**Pfdn5 – Prefoldin subunit 5, Mesocricetus auratus**

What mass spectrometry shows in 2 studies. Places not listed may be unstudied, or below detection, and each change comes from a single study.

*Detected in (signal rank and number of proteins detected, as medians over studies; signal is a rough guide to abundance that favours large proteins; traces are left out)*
• inferior colliculus: #770 of 5000 (1 study)
• BHK-21 cells: #2900 of 7000 (1 study)

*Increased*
• hamster BHK-21 fibroblast cells; 4 °C cold exposure vs 37 °C: 1.4x (n=4)